**Mus musculus Alpha-hemoglobin-stabilizing protein (Ahsp) [Q9CY02]**

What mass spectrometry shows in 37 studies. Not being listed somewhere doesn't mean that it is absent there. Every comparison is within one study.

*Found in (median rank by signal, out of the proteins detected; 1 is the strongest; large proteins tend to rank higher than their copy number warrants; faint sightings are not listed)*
- pelvis; #49 of 6100 (1 study)
- forearm bone; #59 of 6400 (1 study)
- calvaria; #110 of 4600 (1 study)
- bone marrow; #200 of 2600 (5 studies, 120 to 380)
- femur; #250 of 3700 (2 studies, 32 to 470)
- spleen; #490 of 7800 (8 studies, middle half 250 to 760)
- reticulocytes; #260 of 2000 (1 study)
- fetal liver HSPCs; #620 of 3800 (1 study)
- blood plasma; #490 of 1700 (2 studies, 450 to 530)
- pancreatic epithelial cells; #1700 of 5400 (1 study)
- lung; #2000 of 7000 (5 studies, 1300 to 4600)
- gonadal adipose tissue; #2200 of 6400 (1 study)
- neocortex; #2000 of 5100 (1 study)
- preCFU-E bone marrow progenitors; #1900 of 4400 (1 study)
- subcutaneous white adipose tissue; #2500 of 6100 (1 study)
- forepaw; #2200 of 3500 (1 study)
- lens; #2200 of 3200 (1 study)
- kidney; #4000 of 8200 (2 studies, 1800 to 6200)
- neuroblastoma tumor; #4100 of 8200 (2 studies, 3900 to 4200)
- cardiac outflow tract; #3700 of 6200 (1 study)
- skeletal muscle; #4000 of 6500 (3 studies, 2200 to 4200)
- posterior presomitic mesoderm; #4300 of 7400 (1 study)
- anterior presomitic mesoderm; #4600 of 7500 (1 study)
- diaphragm; #4200 of 6100 (1 study)
- somites; #4700 of 7500 (1 study)
- mammary xenograft tumor (Homo sapiens with Mus musculus); #5200 of 8100 (1 study)

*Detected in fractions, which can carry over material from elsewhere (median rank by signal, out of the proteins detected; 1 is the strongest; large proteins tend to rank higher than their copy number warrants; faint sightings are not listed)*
- bone marrow neutrophils, neutrophil extracellular traps; #1300 of 4600 (1 study)

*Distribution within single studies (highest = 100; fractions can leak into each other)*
- spleen 100, bone marrow 81, heart 42, lung 31, down to brain 4

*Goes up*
- liver of C57BL/6N-background mice; Apc/Smad4 intestinal cancer cachexia vs wild-type littermates, females: 1.9-fold (n=2)
- liver of C57BL/6N-background mice; Apc/Smad4 intestinal cancer cachexia vs wild-type littermates, males: 3.7-fold (n=2)
- subcutaneous white adipose tissue of male C57BL/6J mice; cold (5 °C) vs thermoneutral (30 °C), 3 weeks: 3.5-fold (n=5)

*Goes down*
- FACS-sorted blood progenitor cells from mice; GATA-2 -77 enhancer mutant vs wild type: 8-fold (n=3)
- tibial bone marrow of adult male C57BL/6JCrl mice; adenine-induced chronic kidney disease vs control diet, both vehicle-treated: 2.3-fold (n=5)
- femoral diaphysis of C57BL/6J mice flown on the International Space Station; microgravity vs artificial 1 g, both during spaceflight: 6.5-fold (n=5)
- whole lenses of postnatal day 1 C57BL/6J mice vs whole lenses of embryonic day 15.5 C57BL/6J mice; postnatal day 1 vs embryonic day 15.5, wild type: 1.8-fold (n=3)
- sorted blood reticulocytes of mice; Maea conditional knockout vs wild type: 2-fold (n=3)
- sorted blood reticulocytes of mice; Maea conditional knockout (Vav1-Cre) vs wild type: 2.1-fold (n=2)
- spleen of C57BL/6J mice; 4 weeks vs 1 week of age: 2.7-fold (n=10)
- spleen of C57BL/6J mice; 8 weeks vs 4 weeks of age: 3.4-fold (n=10)